## Sus scrofa fibrinogen beta chain precursor (NP_001231042)

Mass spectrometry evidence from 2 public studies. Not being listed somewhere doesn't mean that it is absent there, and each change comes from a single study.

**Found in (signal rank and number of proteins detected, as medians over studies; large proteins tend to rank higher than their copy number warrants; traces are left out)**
  adenohypophysis | #80 of 2600 (1 study)
  liver | #290 of 1500 (1 study)

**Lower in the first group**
  adenohypophysis of 6-month-old pigs | GHR knockout vs wild type | 4.3-fold (n=4)